**Scamp3 (Secretory carrier-associated membrane protein) in Rattus norvegicus**

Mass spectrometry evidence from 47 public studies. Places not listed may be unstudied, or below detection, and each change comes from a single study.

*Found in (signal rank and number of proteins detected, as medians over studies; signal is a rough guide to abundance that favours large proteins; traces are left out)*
• cultured neuronal cells	no. 420 of 6300 (1 study)
• R28 cells	no. 590 of 4200 (1 study)
• right atrium	no. 1500 of 5700 (1 study)
• submandibular gland	no. 1300 of 4700 (1 study)
• left atrium	no. 1500 of 5600 (1 study)
• astrocytes	no. 1300 of 3700 (1 study)
• medial amygdala	no. 1500 of 4500 (1 study)
• hippocampus	no. 1500 of 4800 (7 studies, 980 to 2200)
• cortical neurons	no. 1300 of 3300 (2 studies, 1200 to 1500)
• left ventricle	no. 1700 of 5400 (1 study)
• INS-1 cells	no. 1700 of 5000 (1 study)
• lung	no. 1700 of 5100 (1 study)
• kidney	no. 2000 of 6500 (2 studies, 1500 to 2400)
• cardiomyocytes	no. 1500 of 4000 (3 studies, 1200 to 1800)
• nucleus accumbens	no. 2000 of 5900 (2 studies, 1900 to 2000)
• cardiomyocyte-neuron co-culture	no. 1300 of 2500 (1 study)
• right ventricle	no. 1900 of 5300 (1 study)
• INS-1E cells	no. 2100 of 6300 (2 studies, 1600 to 2700)
• cardiac fibroblasts	no. 1500 of 2800 (1 study)
• heart	no. 1600 of 3200 (4 studies, 1200 to 1900)
• heart left ventricle	no. 1500 of 3000 (2 studies, 1400 to 1700)
• frontal cortex	no. 2300 of 6700 (1 study)
• brain	no. 2200 of 6100 (2 studies, 2000 to 2400)
• skeletal muscle	no. 1700 of 3400 (1 study)
• atrial cardiomyocytes	no. 1900 of 4400 (1 study)
• liver	no. 1700 of 3500 (3 studies, 1600 to 1900)
• trigeminal ganglion	no. 2400 of 4800 (1 study)
• bone marrow mesenchymal stromal cells	no. 3000 of 7300 (1 study)
• PC12 cells	no. 2200 of 3900 (1 study)
• neocortex	no. 2100 of 3300 (1 study)
• RCS cells	no. 2300 of 3400 (1 study)

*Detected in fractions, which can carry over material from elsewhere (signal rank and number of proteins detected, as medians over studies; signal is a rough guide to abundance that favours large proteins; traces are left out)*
• brain, synaptic vesicles	no. 51 of 2300 (2 studies, 38 to 64)
• L6 myoblasts, membranes	no. 420 of 6200 (1 study)
• liver, microsomes	no. 450 of 5400 (1 study)
• INS-1E cells, membranes	no. 1500 of 9300 (1 study)
• hippocampus, synaptoneurosomes	no. 970 of 3800 (1 study)

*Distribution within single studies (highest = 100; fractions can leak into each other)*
• kidney 100, lung 76, skeletal muscle 76, testis 20
• fractions of INS-1E cells: membranes 100, whole 49, nucleus 22, cytoplasm 20

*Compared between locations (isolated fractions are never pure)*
• Rattus norvegicus INS-1E cells | cytoplasm vs total lysate | 3.7-fold lower (n=3)
• Rattus norvegicus INS-1E cells | membrane fraction vs total lysate | 1.6-fold higher (n=3)
• Rattus norvegicus INS-1E cells | nucleus vs total lysate | 2.3-fold lower (n=3)
• Rattus norvegicus | testis vs kidney | 4.9-fold lower (n=4)

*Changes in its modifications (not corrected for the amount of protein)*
• S79 phosphorylation (E9PTW1): differentiated rat L6 myotubes | hyperosmotic stress vs untreated | 1.7-fold higher (n=3)